Homo sapiens CHPF – Chondroitin sulfate synthase 2 [Q8IZ52]

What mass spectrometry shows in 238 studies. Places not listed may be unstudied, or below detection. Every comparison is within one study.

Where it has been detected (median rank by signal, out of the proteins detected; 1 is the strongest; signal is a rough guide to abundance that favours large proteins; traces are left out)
  colon organoids; rank 1000 of 7500 (1 study)
  NP/inner annulus fibrosus; rank 460 of 990 (1 study)
  nucleus pulposus; rank 430 of 830 (1 study)
  transplanted colon organoids; rank 1500 of 6700 (1 study)
  adipose-derived stem cells; rank 1000 of 3100 (1 study)
  inner annulus fibrosus; rank 590 of 970 (1 study)
  iPSC-derived astrocytes; rank 1700 of 6900 (3 studies, 1300 to 1800)
  iPSC-derived endothelial cells; rank 1700 of 6700 (1 study)
  colon goblet cells; rank 1700 of 6800 (1 study)
  lentoid bodies; rank 2200 of 8700 (1 study)
  choroid plexus organoids; rank 1900 of 6300 (1 study)
  mesenchymal stem cells; rank 2000 of 6800 (1 study)
  midbrain organoids; rank 2100 of 6300 (1 study)
  iPSC-derived cardioids; rank 1800 of 4600 (1 study)
  hepatic stellate cells; rank 2100 of 6400 (1 study)
  SaOS-2 cells; rank 2000 of 5400 (2 studies, 1300 to 2700)
  cholangiocytes; rank 2500 of 7500 (1 study)
  LS1034 cells; rank 2600 of 7900 (1 study)
  D283 Med cells; rank 2900 of 9600 (1 study)
  HEK293A cells; rank 2000 of 4400 (1 study)
  1321N1 cells; rank 3200 of 11000 (1 study)
  AsPC-1 cells; rank 2600 of 6700 (1 study)
  diffuse intrinsic pontine glioma cells; rank 2000 of 3800 (1 study)
  ARPE-19 cells; rank 2900 of 8300 (1 study)
  astrocytes; rank 2500 of 5600 (1 study)
  cardiac organoids; rank 2400 of 5100 (2 studies, 2200 to 2500)
  articular chondrocytes; rank 2900 of 7200 (1 study)
  SK-MEL-28 cells; rank 3500 of 11000 (1 study)
  granulosa cells; rank 2300 of 4600 (3 studies, 2200 to 2700)
  bone marrow mesenchymal stem cells; rank 2600 of 5500 (2 studies, 1500 to 3700)
  OE33 cells; rank 2600 of 5500 (1 study)
  cultured adipocytes; rank 2700 of 6000 (1 study)
  UPMM2 cells; rank 2000 of 3000 (1 study)
  iPSC-derived cardiomyocytes; rank 3400 of 8800 (2 studies, 3000 to 3800)
  Hs 578T cells; rank 2800 of 5800 (1 study)
  astrocytes (Homo sapiens with Human immunodeficiency virus 1 with Severe acute respiratory syndrome coronavirus 2); rank 2800 of 5600 (1 study)
  N/TERT-1 keratinocytes; rank 3100 of 6900 (1 study)
  bone marrow mesenchymal stromal cells; rank 2800 of 5800 (1 study)
  osteoblasts; rank 3100 of 7100 (1 study)
  astrocytes (Homo sapiens with Severe acute respiratory syndrome coronavirus 2); rank 2800 of 5600 (1 study)
  MelJuSo cells; rank 3100 of 6700 (1 study)
  H4 cells; rank 2700 of 5100 (1 study)
  HCT116 cells; rank 3100 of 6700 (17 studies, middle half 2100 to 3500)
  trophectoderm-like cells; rank 3500 of 8600 (1 study)
  myoblasts; rank 2200 of 3400 (1 study)
  TIG-3 cells; rank 3200 of 6700 (1 study)
  MDA-MB-231 cells; rank 3800 of 9300 (4 studies, 1600 to 6200)
  induced pluripotent stem cells; rank 3500 of 7800 (10 studies, middle half 3100 to 4100)
  DLD-1 cells; rank 3800 of 8900 (3 studies, 3500 to 6000)
  ovarian tumor; rank 3200 of 6400 (1 study)
  RKO cells; rank 3100 of 5900 (1 study)
  A2780 cells; rank 3500 of 7600 (2 studies, 2300 to 4800)
  A375 cells; rank 3400 of 6800 (7 studies, 1100 to 4500)
  OV231 cells; rank 3500 of 7200 (1 study)
  MAST109 cells; rank 3900 of 8700 (1 study)
  cortical organoids; rank 2900 of 4900 (1 study)
  cancer cell lines; rank 3600 of 7300 (1 study)
  pluripotent stem cells; rank 3200 of 5600 (1 study)
  cerebral organoids; rank 3700 of 7500 (3 studies, 3300 to 4200)
  Calu-3 cells (Homo sapiens with Severe acute respiratory syndrome coronavirus 2); rank 3700 of 7500 (2 studies, 2300 to 5100)
  breast; rank 3600 of 7300 (1 study)
  TT cells; rank 3800 of 8100 (1 study)
  dermal fibroblasts; rank 3600 of 7100 (2 studies, 3000 to 4200)
  embryoid bodies; rank 4200 of 9500 (1 study)
  IMR-90 cells; rank 3700 of 7500 (1 study)
  glioblastoma cells; rank 3700 of 7200 (3 studies, 3000 to 3800)
  NCI-H929 cells; rank 4000 of 8500 (1 study)
  Mast97 cells; rank 4100 of 8700 (1 study)
  aortic smooth muscle cells; rank 3200 of 5300 (1 study)
  hESC-derived organoids; rank 3700 of 7200 (1 study)
  DKFZ-BT66 cells; rank 3400 of 5700 (1 study)
  osteosarcoma cells; rank 3800 of 7100 (1 study)
  carotid atherosclerotic plaque; rank 3000 of 4400 (1 study)
  MCF10A cells; rank 4000 of 7800 (2 studies, 2200 to 5800)
  MRC-5 cells; rank 3500 of 5900 (1 study)
  KCNR cells; rank 4300 of 8700 (1 study)
  DKFZ-BT40 cells; rank 3500 of 5600 (1 study)
  Ewing sarcoma cells; rank 4000 of 7300 (1 study)
  HT-29 cells; rank 4000 of 7500 (1 study)
  pancreatic islets; rank 3900 of 6900 (1 study)
  PEO1 cells; rank 3700 of 6300 (1 study)
  Huh7 cells; rank 4400 of 8500 (4 studies, 2900 to 6500)
  iPSC-derived astrocytes (Homo sapiens with JC polyomavirus); rank 4100 of 7600 (1 study)
  giant cell tumor of bone cells; rank 4000 of 7000 (1 study)
  breast tumor; rank 3900 of 6700 (1 study)
  fibroblasts; rank 3700 of 6000 (2 studies, 2600 to 4800)
  1BR3-hTERT cells; rank 4100 of 7400 (1 study)
  SW480 cells; rank 4400 of 8200 (4 studies, 2900 to 5400)
  kidney tubular epithelial cells; rank 4600 of 9200 (1 study)
  HT-1080 cells; rank 4500 of 8500 (2 studies, 4200 to 4800)
  COR-L24 cells; rank 4500 of 8500 (1 study)
  LNCaP cells; rank 4200 of 7600 (2 studies, 3300 to 5100)
  HepG2 cells; rank 4300 of 7800 (11 studies, middle half 4000 to 4900)
  WM239A cells; rank 4200 of 7200 (1 study)
  GAMG cells; rank 4000 of 6600 (1 study)
  MRC-5 cells (Homo sapiens with Simian adenovirus Y25 with Severe acute respiratory syndrome coronavirus 2); rank 3800 of 5900 (1 study)
  iPSC-derived macrophages; rank 4700 of 9100 (1 study)
  intestinal organoid monolayers (Homo sapiens with microbial community); rank 4000 of 6300 (1 study)
  synovial fibroblasts; rank 3800 of 6000 (1 study)
  MCF7 cells; rank 4400 of 7800 (7 studies, 1600 to 5300)
  skin fibroblasts; rank 3800 of 5700 (3 studies, 2900 to 6200)
  cultured cancer cells; rank 4600 of 8300 (1 study)
  induced hepatocytes; rank 3900 of 5900 (1 study)
  SU.86.86 cells; rank 4600 of 7900 (1 study)
  LS180 cells; rank 5400 of 11000 (1 study)
  LS174T cells; rank 4000 of 6000 (1 study)
  enteroids; rank 4200 of 6300 (1 study)
  placenta barrier model; rank 4400 of 7000 (1 study)
  fibroblasts (Homo sapiens with Human betaherpesvirus 5); rank 4400 of 6900 (1 study)
  A-498 cells; rank 4600 of 7400 (1 study)
  hTERT RPE-1 cells; rank 4500 of 7100 (1 study)
  MIA PaCa-2 cells; rank 4200 of 6100 (1 study)
  valve interstitial cells; rank 4700 of 7600 (1 study)
  HaCaT cells; rank 5100 of 9000 (2 studies, 3600 to 6600)
  HEK293 cells; rank 4700 of 7600 (8 studies, middle half 3100 to 5300)
  T-REx-293 cells; rank 5100 of 8900 (1 study)
  SW620 cells; rank 4800 of 7900 (1 study)
  SUM159PT cells; rank 4400 of 6400 (1 study)
  NB1 cells; rank 5000 of 8300 (2 studies, 4200 to 5700)
  K029A cells; rank 4400 of 6600 (1 study)
  liver sinusoidal endothelial cells; rank 4500 of 6800 (1 study)
  HAP1 cells; rank 4700 of 7100 (4 studies, 3700 to 5800)
  Jurkat cells; rank 4900 of 7700 (2 studies, 3900 to 5900)
  U2OS cells; rank 5000 of 8000 (5 studies, 2400 to 6500)
  PC-3 cells; rank 4900 of 7600 (3 studies, 4700 to 5100)
  mesangial cells; rank 4700 of 6800 (1 study)
  fibroblasts (Homo sapiens with Murine respirovirus); rank 4900 of 7300 (1 study)
  Huh7 cells (Homo sapiens with MERS coronavirus); rank 4700 of 6900 (1 study)
  SH-SY5Y cells; rank 5500 of 9400 (5 studies, 3600 to 6200)
  head and neck squamous cell carcinoma tumor; rank 5500 of 9200 (1 study)
  OVCAR-3 cells; rank 5300 of 8700 (2 studies, 4400 to 6200)
  MDA-MB-468 cells; rank 6000 of 11000 (1 study)
  NCI-H660 cells; rank 5700 of 9500 (1 study)
  BE(2)-C cells; rank 5100 of 7400 (1 study)
  CD4+ T cells; rank 5200 of 7700 (1 study)
  MD55A3 cells; rank 5200 of 7700 (1 study)
  KYSE-270 cells; rank 5400 of 8300 (1 study)
  JJN-3 cells; rank 5500 of 8400 (1 study)
  PSN1 cells; rank 5700 of 8900 (1 study)
  SNU-C5 cells (Homo sapiens with Escherichia coli); rank 5800 of 9100 (1 study)
  SNU-C5 cells; rank 5400 of 8000 (1 study)
  Flp-In T-REx 293 cells; rank 5600 of 8300 (1 study)
  A549 cells; rank 6000 of 9300 (3 studies, 4300 to 6400)
  HEK293T cells; rank 6100 of 9600 (3 studies, 3600 to 6800)
  BT-20 cells; rank 5700 of 8100 (1 study)
  iPSC-derived dopaminergic neurons; rank 5900 of 8800 (1 study)
  Merkel cell carcinoma xenograft tumor (Homo sapiens with Mus musculus); rank 6700 of 11000 (1 study)
  embryonic stem cells; rank 6100 of 8900 (3 studies, 4300 to 6600)
  lymphoma cell lines; rank 6200 of 9100 (1 study)

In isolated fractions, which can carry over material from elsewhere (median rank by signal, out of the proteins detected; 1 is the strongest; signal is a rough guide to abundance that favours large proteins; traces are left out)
  Jurkat cells, extracellular vesicles; rank 380 of 3600 (1 study)
  metastatic melanoma tissue, extracellular vesicles; rank 1400 of 6000 (1 study)

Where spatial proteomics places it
  endoplasmic reticulum (UniProt gives Golgi and cytoplasm); MRC-5 cells, fibroblasts, SGBS adipocytes
  Golgi apparatus; U2OS cells

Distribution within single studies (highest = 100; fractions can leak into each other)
  HCC1569 cells 100, BT-549 cells 65, HCC1937 cells 59, HCC1954 cells 59, down to SK-BR-3 cells 50
  MDA-MB-157 cells 100, CAL-51 cells 68, SUM149PT cells 63, BT-20 cells 60, down to HCC1419 cells 40
  HCC2157 cells 100, SUM185PE cells 53, MDA-MB-468 cells 49, MDA-MB-453 cells 47, down to HCC1937 cells 35
  hepatic stellate cells 100, liver sinusoidal endothelial cells 20, hepatocytes 13
  P12-ICHIKAWA cells 100, MOLT-16 cells 82, KOPN-8 cells 79, BE-13 cells 78, down to NALM-16 cells 15
  TT cells 100, COR-L24 cells 72, SU.86.86 cells 56, KYSE-270 cells 35
  iPSC-derived endothelial cells 100, induced pluripotent stem cells 32
  AsPC-1 cells 100, MIA PaCa-2 cells 26, PANC-1 cells 13, SW1990 cells 11, down to Panc 10.05 cells 10
  fractions of HEK293T cells: REEP5-positive ER membrane vesicles 100, microsomes 19, whole 7

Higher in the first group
  6 Gy irradiation (48 h) vs untreated, in PBRM1 knockout cells, in human 1BR3-hTERT immortalized fibroblasts: 1.6-fold (n=2)
  adrenocortical tumour vs normal adrenal tissue, in adrenal gland tissue from children: 1.7-fold (n=32)
  osteogenic induction for 14 days vs growth medium (day 0), mock control cells, in human ASC/TERT1 adipose-derived mesenchymal stem cells carrying an empty vector: 2.4-fold (n=3)
  colon tumour vs non-tumour mucosa, in extracellular vesicles isolated from the interstitium of human colon tissue: 4.5-fold (n=10)
  STM METTL3 inhibitor vs DMSO, in cultured human cells: 1.3-fold (n=4)
  differentiated glioma cells vs glioma stem-like cells, in conditioned medium of patient-derived human glioblastoma cell lines MGG4, MGG6 and MGG8: quantified only in differentiated cells (n=3)
  indisulam (24 h) vs DMSO, in human HCT116 cells: 1.8-fold (n=6)
  MG132 (from 2 h after infection) vs no MG132, in vaccinia virus infection at 12 h, in human HFFF-TERT fibroblasts: 2-fold (n=3)
  RSL3 vs vehicle (DMSO), in human HT-1080 fibrosarcoma cells: 1.4-fold (n=3)
  ATG12 knockout vs wild type, in day-12 induced neurons derived from human H9 embryonic stem cells: 1.4-fold (n=3)
  pro-fibrotic conditions (no bFGF, higher seeding density) vs control (bFGF), in decellularized extracellular matrix deposited by iPSC-derived cardiac fibroblasts: 2-fold (n=3)
  day 60 vs day 5 of maturation, cTnC D65A mutant, in human iPSC-derived cardiomyocytes: 4.6-fold (n=3)
  iPSC-derived endothelial cells (day 21) vs undifferentiated iPSCs, in human iPSC-derived endothelial cells vs human induced pluripotent stem cells: 3.3-fold (n=3)
  day 17 of differentiation vs day 0, in human induced pluripotent stem cells differentiated into keratinocytes in culture: 1.5-fold (n=5)
  day 7 of differentiation vs day 0 iPSCs, in human Ff-I01 iPSCs differentiated into hepatocyte-like cells in 2D culture: 2.3-fold (n=3)
  day 9 of differentiation vs day 0 iPSCs, in human Ff-I01 iPSCs differentiated into hepatocyte-like cells in 2D culture: 1.7-fold (n=3)
  day 11 of differentiation vs day 0 iPSCs, in human Ff-I01 iPSCs differentiated into hepatocyte-like cells in 2D culture: 1.8-fold (n=3)
  day 13 of differentiation vs day 0 iPSCs, in human Ff-I01 iPSCs differentiated into hepatocyte-like cells in 2D culture: 2.4-fold (n=3)
  day 17 of differentiation vs day 0 iPSCs, in human Ff-I01 iPSCs differentiated into hepatocyte-like cells in 2D culture: 2.7-fold (n=2)
  pitavastatin (24 h) vs DMSO, in BRAF-inhibitor resistant cells, in human K029A melanoma cells: 1.3-fold (n=3)
  10 nM R1881 vs ethanol vehicle, in human LNCaP cells grown in charcoal-stripped serum medium: 1.7-fold (n=3)
  A-83-01 vs no inhibitor, both with TGFb, in human LX2 hepatic stellate cells: 1.8-fold (n=3)
  25% cell-free amniotic fluid vs none, both with TGFb, in human LX2 hepatic stellate cells: 1.8-fold (n=3)
  STARD7 shRNA knockdown vs control shRNA, in human MCF7 breast cancer cells: 1.9-fold (n=3)
  long-term estrogen deprivation vs parental regular medium, in human MCF7 breast cancer cells: 1.5-fold (n=3)
  cisplatin-resistant vs cisplatin-sensitive, in human MDA-MB-231 triple-negative breast cancer cells: 1.7-fold (n=3)
  palbociclib (7 days) vs DMSO, in serum-containing medium, in human MDA-MB-231 breast cancer cells: 1.5-fold (n=2)
  palbociclib (7 days) vs DMSO, serum-free medium for the last 24 h, in human MDA-MB-231 breast cancer cells: 1.4-fold (n=3)
  DOT1L inhibitor plus EZH2 inhibitor vs DMSO, in human OCI-Ly18 diffuse large B cell lymphoma cells: 1.8-fold (n=4)
  3 nM carfilzomib (16 h) vs DMSO, in human OPM2 multiple myeloma cells: 2.4-fold (n=3)
  CHI3L1 overexpression vs empty vector, in patient-derived glioblastoma cell lines grown as neurospheres: 1.9-fold (n=5)
  PC3 prostate cancer cells vs benign RWPE-1 cells, both in MEM, in human PC3 prostate cancer cells vs human RWPE-1 benign prostate epithelial cells: 2-fold (n=3)
  10 µM TBBPA vs DMSO (4 days), in in vitro differentiated human SGBS adipocytes: 1.7-fold (n=4)
  10 µM TCBPA vs DMSO (4 days), in in vitro differentiated human SGBS adipocytes: 1.6-fold (n=4)
  10 µM TCBPA vs DMSO (8 days), in in vitro differentiated human SGBS adipocytes: 1.7-fold (n=4)
  retinoic acid in 10% FBS for 6 days vs undifferentiated, in human SH-SY5Y neuroblastoma cells: 1.9-fold (n=3)
  temozolomide for 6 days vs untreated, in human U251 glioblastoma cells under continuous temozolomide treatment: 2.2-fold (n=5)
  temozolomide for 10 days vs untreated, in human U251 glioblastoma cells under continuous temozolomide treatment: 2.3-fold (n=5)

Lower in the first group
  term vs second trimester gestation, in extracellular vesicles isolated from human amniotic fluid: 4.3-fold (n=6)
  SARS-CoV-2 infection (24 h) vs mock, in human Calu-3 cells: 2.3-fold (n=3)
  day 43 vs day 0 of differentiation, in human cerebral organoids derived from stem cells: 1.3-fold (n=4)
  doxycycline-induced EWSR1-FLI1 knockdown vs untreated, in human CHLA-10 Ewing sarcoma cells with doxycycline-inducible EWSR1-FLI1 shRNA: 1.7-fold (n=3)
  covalent PIN1 inhibitor CL41 vs DMSO, in cultured human cells: 1.4-fold (n=2)
  embryoid bodies vs iPSCs, in embryoid bodies differentiated from human hi12 iPSCs vs human hi12 induced pluripotent stem cells: 1.7-fold (n=3)
  COX6B1 knockout vs wild type, in human HEK293 cells: 1.6-fold (n=3)
  miR-34a vs negative control siRNA, in human HEK293T cells: 1.3-fold (n=5)
  MERS-CoV infection (24 h) vs mock, in human Huh7 hepatoma cells: 1.4-fold (n=3)
  Inflachromene (5 days) vs untreated, in proliferative early-passage human IMR90 lung fibroblasts: 1.8-fold (n=3)
  induced hepatocytes vs iPSCs, both control, in induced hepatocytes differentiated from human iPSCs in culture vs human induced pluripotent stem cells: 1.5-fold (n=5)
  Ngn2-induced neurons (18 days) vs hiPSCs, in human hiPSC-derived Ngn2-induced neurons vs human hiPSCs: 2.7-fold (n=2)
  day 1 vs day 0 of neuronal differentiation, in H9 human embryonic stem cells differentiating into induced neurons by NGN2 induction: 1.4-fold (n=2)
  day 2 vs day 0 of neuronal differentiation, in H9 human embryonic stem cells differentiating into induced neurons by NGN2 induction: 1.8-fold (n=2)
  day 4 vs day 0 of neuronal differentiation, in H9 human embryonic stem cells differentiating into induced neurons by NGN2 induction: 2.5-fold (n=2)
  day 6 vs day 0 of neuronal differentiation, in H9 human embryonic stem cells differentiating into induced neurons by NGN2 induction: 2.4-fold (n=2); this study has 3 more such comparisons
  day 7 of neuronal induction vs undifferentiated iPSCs, in human iPSC-derived cells carrying doxycycline-inducible NGN2, cultured feeder-free: 2.5-fold (n=3)
  day 14 of neuronal induction vs undifferentiated iPSCs, in human iPSC-derived cells carrying doxycycline-inducible NGN2, cultured feeder-free: 2.2-fold (n=3)
  day 3 of neuronal differentiation vs undifferentiated iPSCs, in human KOLF2.1J iPSCs differentiated into neurons in culture: 1.6-fold (n=5)
  day 7 of neuronal differentiation vs undifferentiated iPSCs, in human KOLF2.1J iPSCs differentiated into neurons in culture: 2-fold (n=5)
  day 10 of neuronal differentiation vs undifferentiated iPSCs, in human KOLF2.1J iPSCs differentiated into neurons in culture: 1.7-fold (n=5)
  day 14 of neuronal differentiation vs undifferentiated iPSCs, in human KOLF2.1J iPSCs differentiated into neurons in culture: 1.6-fold (n=5); this study has 2 more such comparisons
  H1N1 (MOI 5, 48 h) vs mock infection, in human iPSC-derived (KOLF2.1J) neurons differentiated for 21 days: 1.5-fold (n=3)
  CL1-5 cell line vs CL1-0 cell line, in membrane proteins from human lung adenocarcinoma cell lines: quantified only in CL1-0 (n=3)
  co-culture with neural progenitor cells vs spheroids alone, in human MCF-7 breast cancer cells FACS-sorted from 3D spheroids: 1.4-fold (n=4)
  radioresistant OE33R vs parental radiosensitive OE33P, in human OE33 oesophageal adenocarcinoma cells: 2.4-fold (n=4)
  enlarged cells vs contact-inhibited cells, both in palbociclib for 6 days, in human RPE1 cells arrested in G1 with palbociclib: 1.4-fold (n=3)
  acidic pH 6.4 vs pH 7.4, both in hypoxia, in human SW1222 colorectal cancer cells: 1.5-fold (n=3)

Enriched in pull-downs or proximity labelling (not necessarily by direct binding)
  HA-EDEM2 pull-down vs empty vector pull-down, in anti-HA pull-downs from human A375 melanoma cells: 7.4-fold (n=3)
  wild-type GCase pull-down vs empty vector control, in anti-FLAG pull-downs from human Flp-In T-REx HEK293 cells inducibly expressing V5-FLAG-tagged GCase or empty vector: 8.6-fold (n=2)
  E326K GCase pull-down vs empty vector control, in anti-FLAG pull-downs from human Flp-In T-REx HEK293 cells inducibly expressing V5-FLAG-tagged GCase or empty vector: 6.9-fold (n=2)
  L444P GCase pull-down vs empty vector control, in anti-FLAG pull-downs from human Flp-In T-REx HEK293 cells inducibly expressing V5-FLAG-tagged GCase or empty vector: 7.7-fold (n=2)
  PLD3-FLAG pull-down vs untagged PLD3 control, in anti-FLAG pull-downs from human HEK293T cells co-expressing PLD3 and FICD: 14-fold (n=3)
  EMC1-myc (Bpa variants) pull-down vs empty vector control, in anti-myc pull-downs from human HEK293T cells: 3.1-fold (n=4)
  POU5F1B-HA pull-down vs GFP control, in anti-HA pull-downs from human HT29 colorectal cancer cells with doxycycline-induced transgene: quantified only in HT29 POU5F1B (n=3)
  BirA-KINDLIN3 vs wild type, both without added biotin, in streptavidin pull-downs from human NB4 promyelocytic leukemia cells differentiated with ATRA for 7 days: 2.3-fold (n=3)

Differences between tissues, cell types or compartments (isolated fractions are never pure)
  late vs early endosomes, infected without amphotericin B, in Homo sapiens A549 cells: 3.3-fold lower (n=3)
  hepatic stellate cells vs hepatocytes, in Homo sapiens: 6.4-fold higher (n=3)
  fibroblast-like synoviocytes vs mesenchymal stromal cells, in Homo sapiens: 2.3-fold lower (n=5)